**PF3D7_1432800 (HP12 protein homolog, putative) in Plasmodium falciparum**

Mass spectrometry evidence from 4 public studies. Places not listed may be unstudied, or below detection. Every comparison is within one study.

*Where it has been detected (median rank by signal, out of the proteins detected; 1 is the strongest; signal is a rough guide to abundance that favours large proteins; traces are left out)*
- cultured cells | no. 1200 of 3800 (2 studies)
- asexual blood stage (Plasmodium falciparum with Homo sapiens) | no. 1900 of 5900 (1 study)
- gametocytes | no. 1800 of 4300 (1 study)

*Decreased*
- GD1 knockout vs wild type, day 5 [Plasmodium falciparum gametocytes in cultured human red blood cells]: 1.8-fold (n=5)

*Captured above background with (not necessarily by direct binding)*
- rapalog vs no rapalog (C-terminal miniTurbo) [streptavidin pull-downs from asynchronous blood-stage Plasmodium falciparum parasites with endogenously tagged AP1 mu subunit and C-terminally fused miniTurbo]: 7.1-fold (n=2)
- rapalog vs no rapalog (N-terminal miniTurbo) [streptavidin pull-downs from asynchronous blood-stage Plasmodium falciparum parasites with endogenously tagged AP1 mu subunit and N-terminally fused miniTurbo]: 11-fold (n=2)
- rapalog vs no rapalog (C-terminal miniTurbo) [streptavidin pull-downs from asynchronous blood-stage Plasmodium falciparum parasites with endogenously tagged AP4 mu subunit and C-terminally fused miniTurbo]: 3.5-fold (n=2)
- rapalog vs no rapalog (N-terminal miniTurbo) [streptavidin pull-downs from asynchronous blood-stage Plasmodium falciparum parasites with endogenously tagged AP4 mu subunit and N-terminally fused miniTurbo]: 4.1-fold (n=2)